# Autotaxin (Enpp2), Rattus norvegicus

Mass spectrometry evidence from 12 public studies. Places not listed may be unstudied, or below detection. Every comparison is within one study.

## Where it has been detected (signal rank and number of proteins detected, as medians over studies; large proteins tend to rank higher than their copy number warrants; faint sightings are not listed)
  cerebrospinal fluid [rank 6 of 730 (2 studies, 5 to 6)]
  bronchoalveolar lavage fluid [rank 510 of 1100 (1 study)]
  INS-1E cells [rank 1200 of 6300 (2 studies, 370 to 2100)]
  spinal cord [rank 2400 of 5500 (4 studies, 2100 to 4000)]

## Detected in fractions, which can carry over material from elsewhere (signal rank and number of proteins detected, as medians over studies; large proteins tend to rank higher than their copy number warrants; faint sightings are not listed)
  INS-1E cells, membranes [rank 1100 of 9300 (1 study)]

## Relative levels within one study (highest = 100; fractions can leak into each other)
  fractions of INS-1E cells: membranes 100, whole 48, nucleus 25, cytoplasm 9

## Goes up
  bronchoalveolar lavage fluid of adult female Sprague Dawley rats | 1.5 mg/m3 NM-403 MWCNT inhalation vs unexposed, 3 days after exposure | 6.1x (n=3)
  hippocampus of 8.5-month-old male rats | NHE6 knockout vs wild type | 1.4x (n=7)
  lung tissue of rats | 24 h after oleic acid vs before treatment | 1.6x (n=3)

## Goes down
  angiotumoroids of primary rat breast tumor cells co-cultured with adipose-derived microvascular fragments in low-attachment culture vs spheroids of rat adipose-derived microvascular fragments grown in low-attachment culture | angiotumoroid (tumor cells plus microvascular fragments) vs microvascular fragment spheroid | 1.9x (n=4)

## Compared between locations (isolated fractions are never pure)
  Rattus norvegicus INS-1E cells | cytoplasm vs total lysate | 6.6x lower (n=3)
  Rattus norvegicus INS-1E cells | membrane fraction vs total lysate | 1.7x higher (n=3)
  Rattus norvegicus INS-1E cells | nucleus vs total lysate | 2x lower (n=3)